Acylcarnitine and free carnitine levels in soleus muscle of control mice

Acylcarnitines are fatty acids and other acyl groups bound to carnitine, the form in which they are carried into mitochondria for oxidation. Their chain length and saturation give a snapshot of fatty acid and amino acid catabolism in a tissue. Here, soleus muscle, a slow-twitch oxidative muscle, was taken from non-diabetic control mice that served as the reference in a study of diabetic mice. A targeted LC-MS/MS panel of carnitine species was measured.

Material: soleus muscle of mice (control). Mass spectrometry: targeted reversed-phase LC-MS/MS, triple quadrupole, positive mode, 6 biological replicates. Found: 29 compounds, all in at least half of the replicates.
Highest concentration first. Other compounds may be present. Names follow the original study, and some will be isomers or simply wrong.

1. Carnitine
2. CAR 2:0
3. CAR 18:1
4. CAR 4:0
5. CAR 18:2
6. CAR 16:0
7. CAR 3:0
8. CAR 18:0
9. CAR 14:0
10. CAR 6:0
11. CAR 14:1
12. CAR 16:1
13. CAR 14:2
14. CAR 20:2
15. CAR 20:1
16. Isovalerylcarnitine
17. CAR 18:2;OH
18. CAR 8:0
19. CAR 10:0
20. CAR 12:0
21. CAR 8:1
22. CAR 10:1
23. CAR 20:4
24. CAR 12:1
25. CAR 14:0;OH
26. Glutarylcarnitine
27. CAR 20:3
28. CAR 16:0;OH
29. CAR 12:0;OH — seen in 5 of 6

Free carnitine and acetylcarnitine (CAR 2:0) far exceed every other species, as expected for muscle, where acetylcarnitine buffers excess acetyl-CoA. Among the longer chains, oleoyl-, linoleoyl- and palmitoylcarnitine are the most plentiful, matching the common dietary and tissue fatty acids. Hydroxylated long-chain species sit at very low levels.